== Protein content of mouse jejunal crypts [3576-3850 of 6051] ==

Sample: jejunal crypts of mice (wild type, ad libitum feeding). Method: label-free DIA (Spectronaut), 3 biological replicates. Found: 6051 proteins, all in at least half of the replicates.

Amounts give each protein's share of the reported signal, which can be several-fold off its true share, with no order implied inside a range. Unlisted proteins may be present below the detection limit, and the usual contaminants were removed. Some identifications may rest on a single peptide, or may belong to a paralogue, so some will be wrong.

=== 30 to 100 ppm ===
Acetoacetyl-CoA synthetase (Aacs) [Q9D2R0]; Protein AATF (Aatf) [Q9JKX4]; Peroxisomal acyl-coenzyme A oxidase 3 (Acox3) [Q9EPL9]; Arf-GAP domain and FG repeat-containing protein 1 (Agfg1) [Q8K2K6]; Anaphase-promoting complex subunit 4 (Anapc4) [Q91W96]; Ankyrin-2 (Ank2) [Q8C8R3]; Ankyrin repeat domain-containing protein 17 (Ankrd17) [Q99NH0]; DCC-interacting protein 13-beta (Appl2) [Q8K3G9]; Armadillo repeat-containing protein 1 (Armc1) [Q9D7A8]; Activating signal cointegrator 1 complex subunit 2 (Ascc2) [Q91WR3]; V-type proton ATPase 116 kDa subunit a 1 (Atp6v0a1) [Q9Z1G4]; 2-oxoisovalerate dehydrogenase subunit beta, mitochondrial (Bckdhb) [Q6P3A8]; B-cell lymphoma/leukemia 11B (Bcl11b) [Q99PV8]; B-cell CLL/lymphoma 7 protein family member C (Bcl7c) [O08664]; Bleomycin hydrolase (Blmh) [Q8R016]; Ribosome biogenesis protein BOP1 (Bop1) [P97452].
Bromodomain-containing protein 2 (Brd2) [Q7JJ13]; Adenylyl cyclase-associated protein 2 (Cap2) [Q9CYT6]; Calpastatin (Cast) [P51125]; Coiled-coil domain-containing protein 134 (Ccdc134) [Q8C7V8]; Coiled-coil domain-containing protein 25 (Ccdc25) [Q78PG9]; Coiled-coil domain-containing protein 6 (Ccdc6) [D3YZP9]; CD2 antigen cytoplasmic tail-binding protein 2 (Cd2bp2) [Q9CWK3]; Borealin (Cdca8) [Q8BHX3]; Chromatin assembly factor 1 subunit A (Chaf1a) [Q9QWF0]; Choline/ethanolamine kinase (Chkb) [O55229]; Probable cytosolic iron-sulfur protein assembly protein CIAO1 (Ciao1) [Q99KN2]; H(+)/Cl(-) exchange transporter 3 (Clcn3) [P51791]; Cap-specific mRNA (nucleoside-2'-O-)-methyltransferase 1 (Cmtr1) [Q9DBC3]; CCR4-NOT transcription complex subunit 9 (Cnot9) [Q9JKY0]; Conserved oligomeric Golgi complex subunit 1 (Cog1) [Q9Z160]; Complement component receptor 1-like protein (Cr1l) [Q64735].
Carboxy-terminal domain RNA polymerase II polypeptide A small phosphatase 1 (Ctdsp1) [P58466]; Spliceosome-associated protein CWC27 homolog (Cwc27) [Q3TKY6]; ATP-dependent RNA helicase DDX54 (Ddx54) [Q8K4L0]; D-glutamate cyclase, mitochondrial (Dglucy) [Q8BH86]; ATP-dependent RNA helicase DHX30 (Dhx30) [Q99PU8]; Disks large homolog 3 (Dlg3) [P70175]; Dynein axonemal heavy chain 5 (Dnah5) [Q8VHE6]; Protein dpy-30 homolog (Dpy30) [Q99LT0]; Dual specificity protein phosphatase 14 (Dusp14) [Q9JLY7]; Polycomb protein EED (Eed) [Q921E6]; Eukaryotic translation initiation factor 1A, X-chromosomal (Eif1ax) [Q8BMJ3]; Engulfment and cell motility protein 3 (Elmo3) [Q8BYZ7]; Elongator complex protein 2 (Elp2) [Q91WG4]; ER membrane protein complex subunit 3 (Emc3) [Q99KI3]; Band 4.1-like protein 5 (Epb41l5) [Q8BGS1]; Exocyst complex component 4 (Exoc4) [O35382].
Exocyst complex component 8 (Exoc8) [Q6PGF7]; Nuclease EXOG, mitochondrial (Exog) [Q8C163]; Fatty acyl-CoA reductase 2 (Far2) [Q7TNT2]; Ferredoxin-2, mitochondrial (Fdx2) [Q9CPW2]; Fermitin family homolog 3 (Fermt3) [Q8K1B8]; Ferritin light chain 1 (Ftl1) [P29391]; Fucose mutarotase (Fuom) [Q8R2K1]; Gamma-glutamylaminecyclotransferase (Ggact) [Q923B0]; PDZ domain-containing protein GIPC1 (Gipc1) [Q9Z0G0]; Glypican-4 (Gpc4) [P51655]; HCLS1-associated protein X-1 (Hax1) [O35387]; 3'-5' exoribonuclease HELZ2 (Helz2) [E9QAM5]; Protein HEXIM1 (Hexim1) [Q8R409]; Inactive hydroxysteroid dehydrogenase-like protein 1 (Hsdl1) [Q8BTX9]; Integrator complex subunit 4 (Ints4) [Q8CIM8]; Serine/threonine-protein kinase LMTK2 (Lmtk2) [Q3TYD6].
Protein MAK16 homolog (Mak16) [Q8BGS0]; Mitochondrial calcium uniporter regulator 1 (Mcur1) [Q9CXD6]; Mediator of RNA polymerase II transcription subunit 1 (Med1) [Q925J9]; Microfibrillar-associated protein 1 (Mfap1) [Q9CQU1]; Beta-1,4-mannosyl-glycoprotein 4-beta-N-acetylglucosaminyltransferase (Mgat3) [Q10470]; Mitochondrial pyruvate carrier 2 (Mpc2) [Q9D023]; Large ribosomal subunit protein uL16m (Mrpl16) [Q99N93]; Translation initiation factor IF-3, mitochondrial (Mtif3) [Q9CZD5]; NADH-ubiquinone oxidoreductase chain 1 (Mtnd1) [P03888]; N-alpha-acetyltransferase 25, NatB auxiliary subunit (Naa25) [Q8BWZ3]; Condensin-2 complex subunit D3 (Ncapd3) [Q6ZQK0]; NADH dehydrogenase [ubiquinone] 1 alpha subcomplex assembly factor 4 (Ndufaf4) [Q9D1H6]; Arginine-hydroxylase NDUFAF5, mitochondrial (Ndufaf5) [A2APY7]; Nuclear envelope integral membrane protein 1 (Nemp1) [Q6ZQE4]; Nuclear transcription factor Y subunit beta (Nfyb) [P63139]; Protein Niban 1 (Niban1) [Q3UW53].
Nucleolar protein 6 (Nol6) [Q8R5K4]; Ribosyldihydronicotinamide dehydrogenase [quinone] (Nqo2) [Q9JI75]; Nurim (Nrm) [Q8VC65]; Iron-sulfur cluster transfer protein NUBPL (Nubpl) [Q9CWD8]; Progestin and adipoQ receptor family member 4 (Paqr4) [Q9JJE4]; Poly(A)-specific ribonuclease PARN (Parn) [Q8VDG3]; PAX3- and PAX7-binding protein 1 (Paxbp1) [P58501]; PCI domain-containing protein 2 (Pcid2) [Q8BFV2]; Proprotein convertase subtilisin/kexin type 5 (Pcsk5) [Q04592]; Prenylcysteine oxidase 1-like (Pcyox1l) [Q8C7K6]; Type 2 phosphatidylinositol 4,5-bisphosphate 4-phosphatase (Pip4p2) [Q9CZX7]; Putative phospholipase B-like 2 (Plbd2) [Q3TCN2]; Bifunctional polynucleotide phosphatase/kinase (Pnkp) [Q9JLV6]; GDP-fucose protein O-fucosyltransferase 2 (Pofut2) [Q8VHI3]; DNA polymerase alpha subunit B (Pola2) [P33611]; Serine/threonine-protein phosphatase 2A catalytic subunit beta isoform (Ppp2cb) [P62715].
Lysosomal Pro-X carboxypeptidase (Prcp) [Q7TMR0]; Pre-mRNA-processing factor 39 (Prpf39) [Q8K2Z2]; Phosphoribosyl pyrophosphate synthase-associated protein 2 (Prpsap2) [Q8R574]; Prostaglandin F2 receptor negative regulator (Ptgfrn) [Q9WV91]; Protein-tyrosine kinase 2-beta (Ptk2b) [Q9QVP9]; Protein tyrosine phosphatase type IVA 2 (Ptp4a2) [O70274]; Phosphatidylglycerophosphatase and protein-tyrosine phosphatase 1 (Ptpmt1) [Q66GT5]; Pumilio homolog 1 (Pum1) [Q80U78]; Uncharacterized protein C11orf98 homolog (Q9D937); Retinol dehydrogenase 5 (Rdh5) [O55240]; RNA exonuclease 4 (Rexo4) [Q6PAQ4]; Replication factor C subunit 5 (Rfc5) [Q9D0F6]; Regucalcin (Rgn) [Q64374]; Ribonuclease pancreatic (Rnase1) [P00683]; Ras-responsive element-binding protein 1 (Rreb1) [Q3UH06]; Ribosomal RNA processing protein 36 homolog (Rrp36) [Q3UFY0].
Protein RUFY3 (Rufy3) [Q9D394]; Myotubularin-related protein 5 (Sbf1) [Q6ZPE2]; Syntenin-2 (Sdcbp2) [Q99JZ0]; Serine dehydratase-like (Sdsl) [Q8R238]; Protein adenylyltransferase SelO, mitochondrial (Selenoo) [Q9DBC0]; Septin-5 (Septin5) [Q9Z2Q6]; Serine incorporator 3 (Serinc3) [Q9QZI9]; Sphingosine-1-phosphate phosphatase 1 (Sgpp1) [Q9JI99]; Single Ig IL-1-related receptor (Sigirr) [Q9JLZ8]; NAD-dependent protein deacetylase sirtuin-2 (Sirt2) [Q8VDQ8]; Solute carrier family 12 member 6 (Slc12a6) [Q924N4]; Mitochondrial outer membrane protein SLC25A46 (Slc25a46) [Q9CQS4]; Solute carrier family 26 member 6 (Slc26a6) [Q8CIW6]; Proton-coupled zinc antiporter SLC30A1 (Slc30a1) [Q60738]; Sphingomyelin phosphodiesterase 4 (Smpd4) [Q6ZPR5]; Vacuolar-sorting protein SNF8 (Snf8) [Q9CZ28].
Smad nuclear-interacting protein 1 (Snip1) [Q8BIZ6]; Mitochondrial inner membrane m-AAA protease component paraplegin (Spg7) [Q3ULF4]; Steroid receptor RNA activator 1 (Sra1) [Q80VJ2]; Type 2 lactosamine alpha-2,3-sialyltransferase (St3gal6) [Q8VIB3]; StAR-related lipid transfer protein 4 (Stard4) [Q99JV5]; Stromal interaction molecule 2 (Stim2) [P83093]; Tyrosine-protein kinase SYK (Syk) [P48025]; Antigen peptide transporter 1 (Tap1) [P21958]; F-box-like/WD repeat-containing protein TBL1X (Tbl1x) [Q9QXE7]; Transcription elongation factor A protein 3 (Tcea3) [P23881]; Peroxynitrite isomerase THAP4 (Thap4) [Q6P3Z3]; Delta(14)-sterol reductase TM7SF2 (Tm7sf2) [Q71KT5]; Transmembrane protein 135 (Tmem135) [Q9CYV5]; Trafficking protein particle complex subunit 11 (Trappc11) [B2RXC1]; Pachytene checkpoint protein 2 homolog (Trip13) [Q3UA06]; Transient receptor potential cation channel subfamily M member 4 (Trpm4) [Q7TN37].
Thioredoxin reductase 3 (Txnrd3) [Q99MD6]; Ubiquitin-conjugating enzyme E2 Z (Ube2z) [Q3UE37]; Putative E3 ubiquitin-protein ligase UBR7 (Ubr7) [Q8BU04]; Ubiquitin carboxyl-terminal hydrolase 43 (Usp43) [Q8BUM9]; Probable U3 small nucleolar RNA-associated protein 11 (Utp11) [Q9CZJ1]; Valine--tRNA ligase, mitochondrial (Vars2) [Q3U2A8]; Vacuole membrane protein 1 (Vmp1) [Q99KU0]; Pantetheinase (Vnn1) [Q9Z0K8]; Intermembrane lipid transfer protein VPS13A (Vps13a) [Q5H8C4]; Vacuolar protein sorting-associated protein 52 homolog (Vps52) [Q8C754]; Ribosome biogenesis protein WDR12 (Wdr12) [Q9JJA4]; Protein Wiz (Wiz) [O88286]; X-ray repair cross-complementing protein 5 (Xrcc5) [P27641]; YTH domain-containing family protein 2 (Ythdf2) [Q91YT7].

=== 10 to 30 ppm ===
ATP-binding cassette sub-family C member 3 (Abcc3) [B2RX12]; ATP-binding cassette sub-family D member 1 (Abcd1) [P48410]; Alpha/beta hydrolase domain-containing protein 17B (Abhd17b) [Q7M759]; Phospholipase ABHD3 (Abhd3) [Q91ZH7]; Actin, cytoplasmic 2 (Actg1) [P63260]; Acylphosphatase-1 (Acyp1) [P56376]; Aldehyde dehydrogenase family 3 member B1 (Aldh3b1) [Q80VQ0]; Delta-1-pyrroline-5-carboxylate dehydrogenase, mitochondrial (Aldh4a1) [Q8CHT0]; Dolichyl pyrophosphate Glc1Man9GlcNAc2 alpha-1,3-glucosyltransferase (Alg8) [Q6P8H8]; Apolipoprotein C-III (Apoc3) [P33622]; Brefeldin A-inhibited guanine nucleotide-exchange protein 1 (Arfgef1) [G3X9K3].
Histone chaperone ASF1A (Asf1a) [Q9CQE6]; Aspartyl/asparaginyl beta-hydroxylase (Asph) [Q8BSY0]; V-type proton ATPase subunit C 1 (Atp6v1c1) [Q9Z1G3]; Ataxin-2 (Atxn2) [O70305]; Phospholipid transfer protein C2CD2L (C2cd2l) [Q80X80]; Macrophage-capping protein (Capg) [P24452]; Coiled-coil domain-containing protein 167 (Ccdc167) [Q9D162]; CD82 antigen (Cd82) [P40237]; Threonylcarbamoyladenosine tRNA methylthiotransferase (Cdkal1) [Q91WE6]; Charged multivesicular body protein 6 (Chmp6) [P0C0A3]; CKLF-like MARVEL transmembrane domain-containing protein 6 (Cmtm6) [Q9CZ69].
Conserved oligomeric Golgi complex subunit 2 (Cog2) [Q921L5]; Ubiquinone biosynthesis monooxygenase COQ6, mitochondrial (Coq6) [Q8R1S0]; Ubiquinone biosynthesis protein COQ9, mitochondrial (Coq9) [Q8K1Z0]; Cystatin-8 (Cst8) [P32766]; Spliceosome-associated protein CWC15 homolog (Cwc15) [Q9JHS9]; CWF19-like protein 1 (Cwf19l1) [Q8CI33]; Deubiquitinase DESI2 (Desi2) [Q9D291]; DmX-like protein 1 (Dmxl1) [Q6PNC0]; DnaJ homolog subfamily B member 6 (Dnajb6) [O54946]; Eukaryotic translation elongation factor 1 epsilon-1 (Eef1e1) [Q9D1M4]; Ephrin type-B receptor 4 (Ephb4) [P54761].
Epsin-1 (Epn1) [Q80VP1]; Exocyst complex component 3 (Exoc3) [Q6KAR6]; Protein FAM210A (Fam210a) [Q8BGY7]; Leucine-rich repeat transmembrane protein FLRT3 (Flrt3) [Q8BGT1]; Beta-1,3-galactosyl-O-glycosyl-glycoprotein beta-1,6-N-acetylglucosaminyltransferase 3 (Gcnt3) [Q5JCT0]; mRNA export factor GLE1 (Gle1) [Q8R322]; Glutathione peroxidase 3 (Gpx3) [P46412]; Histone deacetylase 3 (Hdac3) [O88895]; Hepatocyte growth factor-regulated tyrosine kinase substrate (Hgs) [Q99LI8]; Adenosine 5'-monophosphoramidase HINT3 (Hint3) [Q9CPS6]; Protein HIRA (Hira) [Q61666].
Immunoglobulin kappa chain variable 12-41 (Igkv12-41) [P01635]; Integrator complex subunit 13 (IntS13) [Q8QZV7]; Integrator complex subunit 5 (Ints5) [Q8CHT3]; Immunity-related GTPase family Q protein (Irgq) [Q8VIM9]; Tyrosine-protein kinase JAK2 (Jak2) [Q62120]; Keratinocyte differentiation factor 1 (Kdf1) [A2A9F4]; Kinesin-like protein KIF11 (Kif11) [Q6P9P6]; Kinesin-like protein KIF22 (Kif22) [Q3V300]; Ribosomal biogenesis protein LAS1L (Las1l) [A2BE28]; Legumain (Lgmn) [O89017]; Lipase maturation factor 1 (Lmf1) [Q3U3R4].
Dual specificity mitogen-activated protein kinase kinase 4 (Map2k4) [P47809]; Methionine--tRNA ligase, mitochondrial (Mars2) [Q499X9]; Muscleblind-like protein 3 (Mbnl3) [Q8R003]; Induced myeloid leukemia cell differentiation protein Mcl-1 homolog (Mcl1) [P97287]; Mediator of RNA polymerase II transcription subunit 20 (Med20) [Q9R0X0]; MICOS complex subunit Mic10 (Micos10) [Q7TNS2]; Migration and invasion enhancer 1 (Mien1) [Q9CQ86]; Myelin expression factor 2 (Myef2) [Q8C854]; N-alpha-acetyltransferase 10 (Naa10) [Q9QY36]; Nucleus accumbens-associated protein 1 (Nacc1) [Q7TSZ8]; N-acetylglucosamine-1-phosphodiester alpha-N-acetylglucosaminidase (Nagpa) [Q8BJ48].
NHL repeat-containing protein 2 (Nhlrc2) [Q8BZW8]; Nucleolar protein 4-like (Nol4l) [Q6DIB4]; Nardilysin (Nrdc) [Q8BHG1]; Oxysterol-binding protein-related protein 8 (Osbpl8) [B9EJ86]; Protein mono-ADP-ribosyltransferase PARP14 (Parp14) [Q2EMV9]; Phenazine biosynthesis-like domain-containing protein 2 (Pbld2) [Q9CXN7]; Peroxisomal targeting signal 1 receptor (Pex5) [O09012]; Pyroglutamyl-peptidase 1 (Pgpep1) [Q9ESW8]; Phytanoyl-CoA dioxygenase, peroxisomal (Phyh) [O35386]; 1-phosphatidylinositol 4,5-bisphosphate phosphodiesterase gamma-2 (Plcg2) [Q8CIH5]; Protein PML (Pml) [Q60953].
Protein O-glucosyltransferase 1 (Poglut1) [Q8BYB9]; Peptidyl-prolyl cis-trans isomerase-like 4 (Ppil4) [Q9CXG3]; Serine/threonine-protein phosphatase 2A 56 kDa regulatory subunit alpha isoform (Ppp2r5a) [Q6PD03]; Geranylgeranyl transferase type-2 subunit alpha (Rabggta) [Q9JHK4]; All-trans-retinol 13,14-reductase (Retsat) [Q64FW2]; E3 ubiquitin-protein ligase RNF14 (Rnf14) [Q9JI90]; E3 ubiquitin-protein ligase RNF31 (Rnf31) [Q924T7]; E3 ubiquitin-protein ligase BRE1B (Rnf40) [Q3U319]; Ras-related protein R-Ras (Rras) [P10833]; Small COPII coat GTPase SAR1A (Sar1a) [P36536]; Vesicle-trafficking protein SEC22a (Sec22a) [Q8BH47].
Selenoprotein K (Selenok) [Q9JLJ1]; Selenoprotein S (Selenos) [Q9BCZ4]; Sentrin-specific protease 1 (Senp1) [P59110]; Actin-histidine N-methyltransferase (Setd3) [Q91WC0]; Proton-coupled zinc antiporter SLC30A5 (Slc30a5) [Q8R4H9]; Sodium bicarbonate cotransporter 3 (Slc4a7) [Q8BTY2]; Sodium/hydrogen exchanger 8 (Slc9a8) [Q8R4D1]; Structural maintenance of chromosomes protein 6 (Smc6) [Q924W5]; Spartin (Spart) [Q8R1X6]; SPATS2-like protein (Spats2l) [Q91WJ7]; Maspardin (Spg21) [Q9CQC8].
Polyprenal reductase (Srd5a3) [Q9WUP4]; STAM-binding protein (Stambp) [Q9CQ26]; Serine/threonine-protein kinase 38 (Stk38) [Q91VJ4]; Syntaxin-12 (Stx12) [Q9ER00]; Tyrosine-protein kinase STYK1 (Styk1) [Q6J9G1]; SUN domain-containing protein 2 (Sun2) [Q8BJS4]; Nesprin-2 (Syne2) [Q6ZWQ0]; TBC1 domain family member 5 (Tbc1d5) [Q80XQ2]; Tudor domain-containing protein 3 (Tdrd3) [Q91W18]; Testin (Tes) [P47226]; Fructose-2,6-bisphosphatase TIGAR (Tigar) [Q8BZA9].
Trafficking protein particle complex subunit 2-like protein (Trappc2l) [Q9JME7]; Thioredoxin reductase 2, mitochondrial (Txnrd2) [Q9JLT4]; Ubiquitin-protein ligase E3C (Ube3c) [Q80U95]; Uridine-cytidine kinase-like 1 (Uckl1) [Q91YL3]; Pre-mRNA-splicing factor SYF1 (Xab2) [Q9DCD2]; Zinc finger protein 830 (Znf830) [Q8R1N0]; Protein ZNRD2 (Znrd2) [P56873].